== Dmel\CG7966 Methanethiol oxidase, Drosophila melanogaster [Q9VFZ4] ==

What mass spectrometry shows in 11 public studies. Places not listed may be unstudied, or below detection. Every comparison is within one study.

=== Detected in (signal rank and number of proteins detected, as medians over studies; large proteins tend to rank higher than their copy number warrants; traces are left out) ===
• larva | #320 of 5100 (2 studies, 50 to 580)
• prepupa | #720 of 6900 (1 study)
• head | #1700 of 5300 (3 studies, 1500 to 2200)
• midgut | #1100 of 1900 (2 studies, 900 to 1400)
• testis | #2400 of 5700 (1 study)

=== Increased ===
• indirect flight muscles of adult Drosophila melanogaster | salm knockdown vs wild type | 1.6x (n=2)
• whole third instar Drosophila melanogaster larvae | heterozygous atg2 mutation vs mtDNA mutator alone | 1.7x (n=4)

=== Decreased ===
• fat body of third instar Drosophila melanogaster larvae | POLγ exonuclease-deficient mtDNA mutator vs tamas wild-type control | 1.7x (n=4)
• dissected guts of adult male Drosophila melanogaster | P. entomophila infection (16 h) vs uninfected | 1.6x (n=5)
• dissected guts of adult female Drosophila melanogaster | P. entomophila infection (16 h) vs uninfected | 2x (n=5)
• whole third instar Drosophila melanogaster larvae | POLγ exonuclease-deficient mtDNA mutator vs tamas wild-type control | 1.6x (n=4)

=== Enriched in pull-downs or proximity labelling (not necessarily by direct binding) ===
• NeutrAvidin pull-downs of biotinylated proteins from fat body of Drosophila melanogaster larvae 6 h after wing imaginal disc ablation | cytosolic V5-TurboID vs lacZ without TurboID | 19x (n=3)
• NeutrAvidin pull-downs of biotinylated proteins from fat body of non-ablated Drosophila melanogaster larvae, sampled at the 0 h time point | cytosolic V5-TurboID vs lacZ without TurboID | quantified only in cytosolic V5-TurboID (n=3)